**HHIP-like protein 1 (Hhipl1), Mus musculus [Q14DK5]**

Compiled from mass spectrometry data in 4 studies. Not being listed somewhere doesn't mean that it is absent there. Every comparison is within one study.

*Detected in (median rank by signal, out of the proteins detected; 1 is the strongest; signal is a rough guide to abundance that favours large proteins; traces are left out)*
tendon [rank 340 of 2300 (1 study)]
nucleus pulposus [rank 1100 of 4300 (1 study)]

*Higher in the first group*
cold (5 °C) vs thermoneutral (30 °C), 3 weeks, in subcutaneous white adipose tissue of male C57BL/6J mice: quantified only in sWAT cold (n=5)

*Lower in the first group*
450 mOsm/l medium vs 350 mOsm/l control, both at 37 °C, in quiescent primary lung fibroblasts from mice, grown to confluence in culture: 1.6x (n=2)